# Rattus norvegicus rCG_33529 – RCG33529, isoform CRA_c

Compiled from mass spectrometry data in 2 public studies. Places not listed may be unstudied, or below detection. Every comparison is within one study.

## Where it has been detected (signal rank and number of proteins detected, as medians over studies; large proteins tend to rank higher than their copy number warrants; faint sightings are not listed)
- cerebellar white matter  rank 1800 of 4900 (1 study)
- cerebellum molecular layer  rank 2100 of 5100 (1 study)
- cardiomyocytes  rank 1900 of 4000 (1 study)